**Flavobacterium johnsoniae Fjoh_1529 – Alpha-2-macroglobulin domain protein [A5FJR3]**

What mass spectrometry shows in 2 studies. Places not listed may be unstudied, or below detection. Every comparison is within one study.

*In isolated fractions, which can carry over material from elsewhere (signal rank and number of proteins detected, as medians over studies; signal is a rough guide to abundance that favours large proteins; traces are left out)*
cultured cells, membranes  #84 of 1800 (1 study)
cultured cells, soluble fraction  #130 of 2400 (1 study)
cultured cells, outer membrane  #530 of 1800 (1 study)